## Homo sapiens Transmembrane protein 134 (TMEM134) [Q9H6X4]

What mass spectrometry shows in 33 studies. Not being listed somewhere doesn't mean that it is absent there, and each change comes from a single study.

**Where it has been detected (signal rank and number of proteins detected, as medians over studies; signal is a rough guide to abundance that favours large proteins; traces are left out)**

- skin  rank 2700 of 5200 (1 study)
- MCF7 and T47D cells  rank 3700 of 7400 (1 study)
- mammary xenograft tumor (Homo sapiens with Mus musculus)  rank 4100 of 8100 (1 study)
- adrenal gland  rank 3900 of 6300 (1 study)
- kidney cortex  rank 4100 of 6200 (1 study)
- VCaP cells  rank 4500 of 7100 (1 study)
- 22Rv1 cells  rank 4600 of 7300 (1 study)
- MCF7 cells  rank 5500 of 8300 (1 study)

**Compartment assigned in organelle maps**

- golgi apparatus  SGBS adipocytes

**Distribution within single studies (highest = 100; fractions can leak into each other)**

- upper aerodigestive tract cancer cell lines 100, prostate cancer cell lines 79, breast cancer cell lines 68, pancreas cancer cell lines 64, down to haematopoietic and lymphoid cancer cell lines 24
- MCF7 cells 100, HCC1937 cells 62, HCC70 cells 62, LCC2 cells 58, down to BT-549 cells 27
- HCC1419 cells 100, T47D cells 94, MCF7 cells 74, HCC1143 cells 51, down to CAL-51 cells 25
- MDA-MB-453 cells 100, MDA-MB-468 cells 72, HCC1599 cells 55, HCC1937 cells 55, down to BT-549 cells 27
- P12-ICHIKAWA cells 100, MOLT-14 cells 89, COG-LL-394h cells 83, MOLT-13 cells 77, down to MHH-CALL-3 cells 24

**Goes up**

- Torin plus CK2 inhibitor vs Torin alone — cultured human cells (FamC set) — 1.3× (n=4)
- embryoid body differentiation vs undifferentiated stem cells — embryoid bodies differentiated from human HS980 embryonic stem cells vs human HS980 embryonic stem cells — 2× (n=3)
- Inflachromene (5 days) vs untreated — proliferative early-passage human IMR90 lung fibroblasts — quantified only in Inflachromene (n=3)
- induced hepatocytes vs iPSCs, both control — induced hepatocytes differentiated from human iPSCs in culture vs human induced pluripotent stem cells — 1.8× (n=5)
- day 1 vs day 0 of neuronal differentiation — H9 human embryonic stem cells differentiating into induced neurons by NGN2 induction — 1.7× (n=2)
- day 2 vs day 0 of neuronal differentiation — H9 human embryonic stem cells differentiating into induced neurons by NGN2 induction — 2.1× (n=2)
- day 4 vs day 0 of neuronal differentiation — H9 human embryonic stem cells differentiating into induced neurons by NGN2 induction — 2.6× (n=2)
- day 6 vs day 0 of neuronal differentiation — H9 human embryonic stem cells differentiating into induced neurons by NGN2 induction — 2× (n=2); this study has 2 more such comparisons
- iPSC 201B7 vs parental dermal fibroblasts — human induced pluripotent stem cells 201B7 vs human dermal fibroblasts HDF1388 in culture — 3× (n=3)
- day 7 of differentiation vs day 0 iPSCs — human Ff-I01 iPSCs differentiated into hepatocyte-like cells in 2D culture — 1.5× (n=3)
- day 11 of differentiation vs day 0 iPSCs — human Ff-I01 iPSCs differentiated into hepatocyte-like cells in 2D culture — 2.1× (n=3)
- day 13 of differentiation vs day 0 iPSCs — human Ff-I01 iPSCs differentiated into hepatocyte-like cells in 2D culture — 2.7× (n=3)
- day 17 of differentiation vs day 0 iPSCs — human Ff-I01 iPSCs differentiated into hepatocyte-like cells in 2D culture — 2.8× (n=2)
- differentiation day 2 (48 h) vs proliferating myoblasts (day -1) — immortalized human KM155C25 skeletal muscle satellite cells — 1.4× (n=3)
- differentiation day 3 (72 h) vs proliferating myoblasts (day -1) — immortalized human KM155C25 skeletal muscle satellite cells — 1.6× (n=3)
- differentiation day 4 (96 h) vs proliferating myoblasts (day -1) — immortalized human KM155C25 skeletal muscle satellite cells — 1.7× (n=3)
- doxycycline-induced CDS2 knockout vs DMSO vehicle — human OMM2.5 uveal melanoma cells expressing Cas9 with a doxycycline-inducible CDS2 sgRNA — 1.3× (n=3)
- day 3 vs day 0 of neuronal induction, 2D culture — human ReNcell neural stem cells differentiated into neurons — 1.8× (n=2)
- day 8 vs day 0 of neuronal induction, 2D culture — human ReNcell neural stem cells differentiated into neurons — 2.7× (n=2)
- day 18 vs day 0 of neuronal induction, 2D culture — human ReNcell neural stem cells differentiated into neurons — 2.9× (n=2)
- differentiation for 10 days vs undifferentiated, wild type — human SH-SY5Y neuroblastoma cells — 1.9× (n=3)
- aging vs control — human WI-38 fibroblast cells — 1.9×

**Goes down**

- triciribine (6 h) vs DMSO (6 h) — human ALL-SIL T-cell acute lymphoblastic leukemia cells — 1.6× (n=4)
- ancestral SARS-CoV-2 (7 days) vs UV-inactivated ancestral virus — human Calu-3 lung adenocarcinoma cells — 1.3× (n=3)
- alpha variant SARS-CoV-2 (7 days) vs not infected — human Calu-3 lung adenocarcinoma cells — 1.4× (n=3)
- long-term estrogen-deprived (LTED) vs parental, both serum-starved and unstimulated — human MCF7 breast cancer cells — 2.6× (n=3)
- long-term estrogen deprivation vs parental regular medium — human MCF7 breast cancer cells — 1.7× (n=3)

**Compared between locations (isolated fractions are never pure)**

- membrane/organelle fraction vs cytosol, resting cells — Homo sapiens CD4+ T cells — 4.2× higher (n=3)

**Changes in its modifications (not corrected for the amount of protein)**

- S70 phosphorylation (Q9H6X4): 10% serum (10 min) vs untreated — human DLD-1 cells — 140× higher (n=4)
- S70 phosphorylation (Q9H6X4): vvDD-IL2 vaccinia virus infection vs mock — human PANC-1 pancreatic carcinoma cells — 1.4× higher (n=4)
- S70 phosphorylation (Q9H6X4): DYRK1B-SFB overexpression (doxycycline, 36 h) vs DYRK1B control line — human RPE1 epithelial cells — 1.3× lower (n=2)